Activator of basal transcription 1 (abt1) in Danio rerio [Q503Z6]

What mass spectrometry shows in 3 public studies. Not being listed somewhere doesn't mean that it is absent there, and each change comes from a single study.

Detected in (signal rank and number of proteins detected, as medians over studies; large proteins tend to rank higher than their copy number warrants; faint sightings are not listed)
- PAC2 cells; rank 2900 of 6400 (1 study)
- liver; rank 3000 of 5200 (1 study)
- larval trunk; rank 4200 of 6800 (1 study)

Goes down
- day 28 (late stationary phase) vs day 4 (early exponential phase) — zebrafish PAC2 embryonic cell line cultured cells — 2.2x (n=3)
- day 18 (early stationary phase) vs day 7 (mid-exponential phase) — zebrafish PAC2 embryonic cell line cultured cells — 2.3x (n=3)